# Equus caballus RAB35, RAB35, member RAS oncogene family

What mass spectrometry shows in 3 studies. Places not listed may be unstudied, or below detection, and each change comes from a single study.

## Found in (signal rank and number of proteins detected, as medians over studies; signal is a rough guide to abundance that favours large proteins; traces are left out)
  myofibroblasts	#1900 of 3200 (1 study)
  superficial digital flexor tendon	#2700 of 4600 (1 study)
  right ventricle	#2800 of 4600 (1 study)
  right atrium	#2900 of 4800 (1 study)
  left atrium	#2900 of 4500 (1 study)
  left ventricle	#3000 of 4500 (1 study)